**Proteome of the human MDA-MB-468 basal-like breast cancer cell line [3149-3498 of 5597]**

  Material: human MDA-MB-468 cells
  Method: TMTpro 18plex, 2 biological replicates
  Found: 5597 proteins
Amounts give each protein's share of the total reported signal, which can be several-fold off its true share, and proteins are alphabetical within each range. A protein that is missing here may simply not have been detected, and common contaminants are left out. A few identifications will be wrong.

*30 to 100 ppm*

| Gene | Description |
| --- | --- |
| AAR2 | Protein AAR2 homolog |
| ACTBL2 | Beta-actin-like protein 2 |
| ADRM1 | Proteasomal ubiquitin receptor ADRM1 |
| AGFG1 | Arf-GAP domain and FG repeat-containing protein 1 |
| ALDOC | Fructose-bisphosphate aldolase C |
| ALG6 | Dolichyl pyrophosphate Man9GlcNAc2 alpha-1,3-glucosyltransferase |
| ALKBH6 | Probable RNA/DNA demethylase ALKBH6 |
| ALOX15B | Polyunsaturated fatty acid lipoxygenase ALOX15B |
| ALYREF | THO complex subunit 4 |
| ANKRD52 | Serine/threonine-protein phosphatase 6 regulatory ankyrin repeat subunit C |
| ANKS1A | Ankyrin repeat and SAM domain-containing protein 1A |
| ANP32A | Acidic leucine-rich nuclear phosphoprotein 32 family member A |
| AP1G2 | AP-1 complex subunit gamma-like 2 |
| APIP | Methylthioribulose-1-phosphate dehydratase |
| APOO | MICOS complex subunit MIC26 |
| ARF5 | ADP-ribosylation factor 5 |
| ARHGAP10 | Rho GTPase-activating protein 10 |
| ARHGAP12 | Rho GTPase-activating protein 12 |
| ARHGEF18 | Rho guanine nucleotide exchange factor 18 |
| ARHGEF40 | Rho guanine nucleotide exchange factor 40 |
| ARID4B | AT-rich interactive domain-containing protein 4B |
| ARL5B | ADP-ribosylation factor-like protein 5B |
| ARVCF | Splicing regulator ARVCF |
| ASMTL | Probable bifunctional dTTP/UTP pyrophosphatase/methyltransferase protein |
| ATAD3A | ATPase family AAA domain-containing protein 3A |
| ATE1 | Arginyl-tRNA--protein transferase 1 |
| ATG12 | Ubiquitin-like protein ATG12 |
| ATG4B | Cysteine protease ATG4B |
| ATP2C1 | Calcium-transporting ATPase type 2C member 1 |
| ATP5ME | ATP synthase F(0) complex subunit e, mitochondrial |
| ATP6V1D | V-type proton ATPase subunit D |
| ATXN2 | Ataxin-2 |
| BAK1 | Bcl-2 homologous antagonist/killer |
| BCKDK | Branched-chain alpha-ketoacid dehydrogenase kinase |
| BCL2L1 | Bcl-2-like protein 1 |
| BCS1L | Mitochondrial chaperone BCS1 |
| BECN1 | Beclin-1 |
| BEND3 | BEN domain-containing protein 3 |
| BICD2 | Protein bicaudal D homolog 2 |
| BIN1 | Myc box-dependent-interacting protein 1 |
| BRD3 | Bromodomain-containing protein 3 |
| BRD7 | Bromodomain-containing protein 7 |
| BRD8 | Bromodomain-containing protein 8 |
| C11orf54 | Ester hydrolase C11orf54 |
| C2CD2L | Phospholipid transfer protein C2CD2L |
| CALD1 | Caldesmon |
| CAMSAP2 | Calmodulin-regulated spectrin-associated protein 2 |
| CBL | E3 ubiquitin-protein ligase CBL |
| CCDC124 | Coiled-coil domain-containing protein 124 |
| CDC25C | M-phase inducer phosphatase 3 |
| CDCA5 | Sororin |
| CDCA8 | Borealin |
| CDK12 | Cyclin-dependent kinase 12 |
| CEP170B | Centrosomal protein of 170 kDa protein B |
| CEP350 | Centrosome-associated protein 350 |
| CFAP20 | Cilia- and flagella-associated protein 20 |
| CHD8 | Chromodomain-helicase-DNA-binding protein 8 |
| CHKA | Choline kinase alpha |
| CHMP1A | Charged multivesicular body protein 1a |
| CHMP2B | Charged multivesicular body protein 2b |
| CHMP4A | Charged multivesicular body protein 4a |
| CHTOP | Chromatin target of PRMT1 protein |
| CLMN | Calmin |
| CLPTM1 | Putative lipid scramblase CLPTM1 |
| CMSS1 | Protein CMSS1 |
| CNOT10 | CCR4-NOT transcription complex subunit 10 |
| CNOT8 | CCR4-NOT transcription complex subunit 8 |
| COG5 | Conserved oligomeric Golgi complex subunit 5 |
| COX7C | Cytochrome c oxidase subunit 7C, mitochondrial |
| CSGALNACT2 | Chondroitin sulfate N-acetylgalactosaminyltransferase 2 |
| CTBP1 | C-terminal-binding protein 1 |
| CTTNBP2NL | CTTNBP2 N-terminal-like protein |
| DCUN1D5 | DCN1-like protein 5 |
| DDB2 | DNA damage-binding protein 2 |
| DDX59 | Probable ATP-dependent RNA helicase DDX59 |
| DENND4C | DENN domain-containing protein 4C |
| DENR | Density-regulated protein |
| DHX34 | Probable ATP-dependent RNA helicase DHX34 |
| DNAJB6 | DnaJ homolog subfamily B member 6 |
| DNAJC10 | DnaJ homolog subfamily C member 10 |
| DNAJC15 | DnaJ homolog subfamily C member 15 |
| DOCK1 | Dedicator of cytokinesis protein 1 |
| DUS2 | tRNA-dihydrouridine(20) synthase [NAD(P)+]-like |
| DYNC2H1 | Cytoplasmic dynein 2 heavy chain 1 |
| ECSIT | Evolutionarily conserved signaling intermediate in Toll pathway, mitochondrial |
| EIF1AD | Probable RNA-binding protein EIF1AD |
| EIF6 | Eukaryotic translation initiation factor 6 |
| ELAPOR1 | Endosome/lysosome-associated apoptosis and autophagy regulator 1 |
| ELMOD2 | ELMO domain-containing protein 2 |
| EMG1 | Ribosomal RNA small subunit methyltransferase NEP1 |
| EP400 | E1A-binding protein p400 |
| EPM2AIP1 | EPM2A-interacting protein 1 |
| ERCC2 | General transcription and DNA repair factor IIH helicase subunit XPD |
| ERGIC3 | Endoplasmic reticulum-Golgi intermediate compartment protein 3 |
| ERLIN1 | Erlin-1 |
| EXD2 | Exonuclease 3'-5' domain-containing protein 2 |
| EXOC6 | Exocyst complex component 6 |
| EXOSC7 | Exosome complex component RRP42 |
| EXOSC9 | Exosome complex component RRP45 |
| FADD | FAS-associated death domain protein |
| FAM111A | Serine protease FAM111A |
| FAM120B | Constitutive coactivator of peroxisome proliferator-activated receptor gamma |
| FAM89B | Leucine repeat adapter protein 25 |
| FBXO7 | F-box only protein 7 |
| FKBP3 | Peptidyl-prolyl cis-trans isomerase FKBP3 |
| FMR1 | Fragile X messenger ribonucleoprotein 1 |
| FN3KRP | Ketosamine-3-kinase |
| FPGS | Folylpolyglutamate synthase, mitochondrial |
| GAN | Gigaxonin |
| GCFC2 | Intron Large complex component GCFC2 |
| GGA1 | ADP-ribosylation factor-binding protein GGA1 |
| GIGYF2 | GRB10-interacting GYF protein 2 |
| GIT1 | ARF GTPase-activating protein GIT1 |
| GLA | Alpha-galactosidase A |
| GMFB | Glia maturation factor beta |
| GPATCH8 | G patch domain-containing protein 8 |
| GRAMD4 | GRAM domain-containing protein 4 |
| GRB7 | Growth factor receptor-bound protein 7 |
| HAUS4 | HAUS augmin-like complex subunit 4 |
| HELZ | Probable helicase with zinc finger domain |
| HELZ2 | 3'-5' exoribonuclease HELZ2 |
| HERC1 | Probable E3 ubiquitin-protein ligase HERC1 |
| HPF1 | Histone PARylation factor 1 |
| HPS6 | BLOC-2 complex member HPS6 |
| HSBP1 | Heat shock factor-binding protein 1 |
| HSF1 | Heat shock factor protein 1 |
| ICE2 | Little elongation complex subunit 2 |
| IFI16 | Gamma-interferon-inducible protein 16 |
| IFT25 | Intraflagellar transport protein 25 homolog |
| IKBKG | NF-kappa-B essential modulator |
| INTS14 | Integrator complex subunit 14 |
| IRF2BP1 | Interferon regulatory factor 2-binding protein 1 |
| ISYNA1 | Inositol-3-phosphate synthase 1 |
| ITGA5 | Integrin alpha-5 |
| ITGB5 | Integrin beta-5 |
| ITM2B | Integral membrane protein 2B |
| ITPR2 | Inositol 1,4,5-trisphosphate-gated calcium channel ITPR2 |
| IWS1 | Protein IWS1 homolog |
| KANSL3 | KAT8 regulatory NSL complex subunit 3 |
| KCNN4 | Intermediate conductance calcium-activated potassium channel protein 4 |
| KDSR | 3-ketodihydrosphingosine reductase |
| KIAA1671 | Uncharacterized protein KIAA1671 |
| KIF22 | Kinesin-like protein KIF22 |
| KRI1 | Protein KRI1 homolog |
| LEMD2 | LEM domain-containing protein 2 |
| LIMCH1 | LIM and calponin homology domains-containing protein 1 |
| LLGL1 | Lethal(2) giant larvae protein homolog 1 |
| LMAN1 | Protein ERGIC-53 |
| LPIN1 | Phosphatidate phosphatase LPIN1 |
| LPP | Lipoma-preferred partner |
| LSM4 | U6 snRNA-associated Sm-like protein LSm4 |
| LSM8 | U6 snRNA-associated Sm-like protein LSm8 |
| LYN | Tyrosine-protein kinase Lyn |
| LYPLAL1 | Lysophospholipase-like protein 1 |
| MAN1A2 | Mannosyl-oligosaccharide 1,2-alpha-mannosidase IB |
| MCRIP1 | Mapk-regulated corepressor-interacting protein 1 |
| MED28 | Mediator of RNA polymerase II transcription subunit 28 |
| MEN1 | Menin |
| MRM1 | rRNA methyltransferase 1, mitochondrial |
| MRPL23 | Large ribosomal subunit protein uL23m |
| MRPL30 | Large ribosomal subunit protein uL30m |
| MRPL50 | Large ribosomal subunit protein mL50 |
| MRPS15 | Small ribosomal subunit protein uS15m |
| MRPS18C | Small ribosomal subunit protein bS18m |
| MRPS25 | Small ribosomal subunit protein mS25 |
| MRS2 | Magnesium transporter MRS2 homolog, mitochondrial |
| MTARC2 | Mitochondrial amidoxime reducing component 2 |
| MTERF3 | Transcription termination factor 3, mitochondrial |
| MTFR1L | Mitochondrial fission regulator 1-like |
| MTMR3 | Phosphatidylinositol-3,5-bisphosphate 3-phosphatase MTMR3 |
| MYDGF | Myeloid-derived growth factor |
| MYO5C | Unconventional myosin-Vc |
| NARS2 | Asparaginyl-tRNA synthetase |
| NCBP2 | Nuclear cap-binding protein subunit 2 |
| NCBP3 | Nuclear cap-binding protein subunit 3 |
| NCOA7 | Nuclear receptor coactivator 7 |
| NDST1 | Bifunctional heparan sulfate N-deacetylase/N-sulfotransferase 1 |
| NDUFA5 | NADH dehydrogenase [ubiquinone] 1 alpha subcomplex subunit 5 |
| NDUFA6 | NADH dehydrogenase [ubiquinone] 1 alpha subcomplex subunit 6 |
| NDUFAF1 | Complex I intermediate-associated protein 30, mitochondrial |
| NECTIN1 | Nectin-1 |
| NEU1 | Sialidase-1 |
| NFATC2IP | NFATC2-interacting protein |
| NFXL1 | NF-X1-type zinc finger protein NFXL1 |
| NLE1 | Notchless protein homolog 1 |
| NOL9 | Polynucleotide 5'-hydroxyl-kinase NOL9 |
| NPC1 | NPC intracellular cholesterol transporter 1 |
| NRDE2 | Nuclear exosome regulator NRDE2 |
| NSD1 | Histone-lysine N-methyltransferase, H3 lysine-36 specific |
| NUDT16L1 | Tudor-interacting repair regulator protein |
| NUP35 | Nucleoporin NUP35 |
| OCIAD1 | OCIA domain-containing protein 1 |
| OCIAD2 | OCIA domain-containing protein 2 |
| OMA1 | Metalloendopeptidase OMA1, mitochondrial |
| OSGEPL1 | tRNA N6-adenosine threonylcarbamoyltransferase, mitochondrial |
| OTUD6B | Deubiquitinase OTUD6B |
| OXA1L | Mitochondrial inner membrane protein OXA1L |
| OXSM | 3-oxoacyl-[acyl-carrier-protein] synthase, mitochondrial |
| P3H1 | Prolyl 3-hydroxylase 1 |
| PAIP2 | Polyadenylate-binding protein-interacting protein 2 |
| PARP9 | Protein mono-ADP-ribosyltransferase PARP9 |
| PAXX | Protein PAXX |
| PCF11 | Pre-mRNA cleavage complex 2 protein Pcf11 |
| PIGG | GPI ethanolamine phosphate transferase 2, catalytic subunit |
| PIGO | GPI ethanolamine phosphate transferase 3, catalytic subunit |
| PLBD2 | Putative phospholipase B-like 2 |
| POFUT1 | GDP-fucose protein O-fucosyltransferase 1 |
| POGLUT1 | Protein O-glucosyltransferase 1 |
| POLD4 | DNA polymerase delta subunit 4 |
| POLE | DNA polymerase epsilon catalytic subunit A |
| PPIG | Peptidyl-prolyl cis-trans isomerase G |
| PPM1B | Protein phosphatase 1B |
| PPP1R3D | Protein phosphatase 1 regulatory subunit 3D |
| PPP1R8 | Nuclear inhibitor of protein phosphatase 1 |
| PPP4C | Serine/threonine-protein phosphatase 4 catalytic subunit |
| PRKCA | Protein kinase C alpha type |
| PRKRA | Interferon-inducible double-stranded RNA-dependent protein kinase activator A |
| PRRC2B | Protein PRRC2B |
| PTBP2 | Polypyrimidine tract-binding protein 2 |
| PTCD2 | Pentatricopeptide repeat-containing protein 2, mitochondrial |
| PTDSS1 | Phosphatidylserine synthase 1 |
| PTPMT1 | Phosphatidylglycerophosphatase and protein-tyrosine phosphatase 1 |
| PTPN13 | Tyrosine-protein phosphatase non-receptor type 13 |
| PTPN14 | Tyrosine-protein phosphatase non-receptor type 14 |
| PUS3 | tRNA pseudouridine(38/39) synthase |
| PYCARD | Apoptosis-associated speck-like protein containing a CARD |
| QTRT2 | Queuine tRNA-ribosyltransferase accessory subunit 2 |
| RAB1B | Ras-related protein Rab-1B |
| RAB25 | Ras-related protein Rab-25 |
| RAB35 | Ras-related protein Rab-35 |
| RAB38 | Ras-related protein Rab-38 |
| RAB9A | Ras-related protein Rab-9A |
| RABL3 | Rab-like protein 3 |
| RASA3 | Ras GTPase-activating protein 3 |
| RASAL2 | Ras GTPase-activating protein nGAP |
| RBIS | Ribosomal biogenesis factor |
| RBPMS | RNA-binding protein with multiple splicing |
| RGL2 | Ral guanine nucleotide dissociation stimulator-like 2 |
| RGS3 | Regulator of G-protein signaling 3 |
| RHOG | Rho-related GTP-binding protein RhoG |
| RICTOR | Rapamycin-insensitive companion of mTOR |
| RIOK3 | Serine/threonine-protein kinase RIO3 |
| RMDN3 | Regulator of microtubule dynamics protein 3 |
| RNF113A | E3 ubiquitin-protein ligase RNF113A |
| RNF121 | E3 ubiquitin ligase RNF121 |
| RPA2 | Replication protein A 32 kDa subunit |
| RPS26 | Small ribosomal subunit protein eS26 |
| RPS28 | Small ribosomal subunit protein eS28 |
| RPS6KB1 | Ribosomal protein S6 kinase beta-1 |
| RRAGB | Ras-related GTP-binding protein B |
| RSRC1 | Serine/Arginine-related protein 53 |
| SAAL1 | Protein SAAL1 |
| SACS | Sacsin |
| SAMD9 | Sterile alpha motif domain-containing protein 9 |
| SCARB1 | Scavenger receptor class B member 1 |
| SCD | Stearoyl-CoA desaturase |
| SCO2 | Protein SCO2 homolog, mitochondrial |
| SDC1 | Syndecan-1 |
| SDHC | Succinate dehydrogenase cytochrome b560 subunit, mitochondrial |
| SEC11A | Signal peptidase complex catalytic subunit SEC11A |
| SEC14L2 | SEC14-like protein 2 |
| SEL1L | Protein sel-1 homolog 1 |
| SEPTIN11 | Septin-11 |
| SETX | Probable helicase senataxin |
| SF3B5 | Splicing factor 3B subunit 5 |
| SGSM3 | Small G protein signaling modulator 3 |
| SGTA | Small glutamine-rich tetratricopeptide repeat-containing protein alpha |
| SIX2 | Homeobox protein SIX2 |
| SLC16A3 | Monocarboxylate transporter 4 |
| SLC25A17 | Peroxisomal membrane protein PMP34 |
| SLC5A6 | Sodium-dependent multivitamin transporter |
| SMARCD1 | SWI/SNF-related matrix-associated actin-dependent regulator of chromatin subfamily D member 1 |
| SNIP1 | Smad nuclear-interacting protein 1 |
| SNTB2 | Beta-2-syntrophin |
| SNX12 | Sorting nexin-12 |
| SPAG5 | Sperm-associated antigen 5 |
| SPAST | Spastin |
| SPOUT1 | 28S rRNA (uridine-N(3))-methyltransferase |
| SRGAP1 | SLIT-ROBO Rho GTPase-activating protein 1 |
| SRSF2 | Serine/arginine-rich splicing factor 2 |
| SRSF7 | Serine/arginine-rich splicing factor 7 |
| STARD13 | StAR-related lipid transfer protein 13 |
| STK10 | Serine/threonine-protein kinase 10 |
| STK24 | Serine/threonine-protein kinase 24 |
| STRN | Striatin |
| STX8 | Syntaxin-8 |
| SULT1A1 | Sulfotransferase 1A1 |
| SUMO1 | Small ubiquitin-related modifier 1 |
| SUZ12 | Polycomb protein SUZ12 |
| SYPL1 | Synaptophysin-like protein 1 |
| TACSTD2 | Tumor-associated calcium signal transducer 2 |
| TAF7 | Transcription initiation factor TFIID subunit 7 |
| TAP2 | Antigen peptide transporter 2 |
| TBC1D10B | TBC1 domain family member 10B |
| TBCK | TBC domain-containing protein kinase-like protein |
| TBK1 | Serine/threonine-protein kinase TBK1 |
| TBP | TATA-box-binding protein |
| TCF20 | Transcription factor 20 |
| THRAP3 | Thyroid hormone receptor-associated protein 3 |
| TIAL1 | Nucleolysin TIAR |
| TLN2 | Talin-2 |
| TMED9 | Transmembrane emp24 domain-containing protein 9 |
| TMEM109 | Voltage-gated monoatomic cation channel TMEM109 |
| TMEM126A | Transmembrane protein 126A |
| TNK1 | Non-receptor tyrosine-protein kinase TNK1 |
| TNRC6B | Trinucleotide repeat-containing gene 6B protein |
| TOP3B | DNA topoisomerase 3-beta-1 |
| TPBG | Trophoblast glycoprotein |
| TRIM26 | Tripartite motif-containing protein 26 |
| TRMU | Mitochondrial tRNA-specific 2-thiouridylase 1 |
| TRPM4 | Transient receptor potential cation channel subfamily M member 4 |
| TSPAN15 | Tetraspanin-15 |
| TTC39A | Tetratricopeptide repeat protein 39A |
| TTI1 | TELO2-interacting protein 1 homolog |
| TUT4 | Terminal uridylyltransferase 4 |
| TWF1 | Twinfilin-1 |
| TWF2 | Twinfilin-2 |
| TXNDC9 | Thioredoxin domain-containing protein 9 |
| TXNL4A | Thioredoxin-like protein 4A |
| UAP1L1 | UDP-N-acetylhexosamine pyrophosphorylase-like protein 1 |
| UBL5 | Ubiquitin-like protein 5 |
| UBXN4 | UBX domain-containing protein 4 |
| UGGT2 | UDP-glucose:glycoprotein glucosyltransferase 2 |
| VAPB | Vesicle-associated membrane protein-associated protein B/C |
| VAV2 | Guanine nucleotide exchange factor VAV2 |
| VPS26B | Vacuolar protein sorting-associated protein 26B |
| VPS39 | Vam6/Vps39-like protein |
| VTCN1 | V-set domain-containing T-cell activation inhibitor 1 |
| VTI1B | Vesicle transport through interaction with t-SNAREs homolog 1B |
| WAC | WW domain-containing adapter protein with coiled-coil |
| WDFY3 | WD repeat and FYVE domain-containing protein 3 |
| WDR18 | WD repeat-containing protein 18 |
| WDR26 | WD repeat-containing protein 26 |
| WDR62 | WD repeat-containing protein 62 |
| WDR7 | WD repeat-containing protein 7 |
| WDR73 | Integrator complex assembly factor WDR73 |
| WIPF2 | WAS/WASL-interacting protein family member 2 |
| WWC3 | Protein WWC3 |
| XRCC4 | DNA repair protein XRCC4 |
| YTHDF2 | YTH domain-containing family protein 2 |
| YY1 | Transcriptional repressor protein YY1 |
| ZC3H18 | Zinc finger CCCH domain-containing protein 18 |
| ZC3HC1 | Zinc finger C3HC-type protein 1 |
| ZFP91 | E3 ubiquitin-protein ligase ZFP91 |
| ZFPL1 | Zinc finger protein-like 1 |
| ZNF217 | Zinc finger protein 217 |
| ZNF280C | Zinc finger protein 280C |
| ZNF800 | Zinc finger protein 800 |
| ZNFX1 | NFX1-type zinc finger-containing protein 1 |
| ZYX | Zyxin |